## Putative membrane lipoprotein (At4g17085) in Arabidopsis thaliana

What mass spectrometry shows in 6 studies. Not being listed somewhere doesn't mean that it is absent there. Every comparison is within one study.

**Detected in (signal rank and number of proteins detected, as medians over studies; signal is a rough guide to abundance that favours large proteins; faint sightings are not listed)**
seed | rank 3600 of 7800 (1 study)
cultured cells | rank 2400 of 3500 (3 studies, 620 to 4000)
whole plant | rank 7200 of 10000 (1 study)

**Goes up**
carbon starvation vs control with carbon, in atg5 knockout — Arabidopsis thaliana plants — quantified only in atg5 carbon starvation (n=4)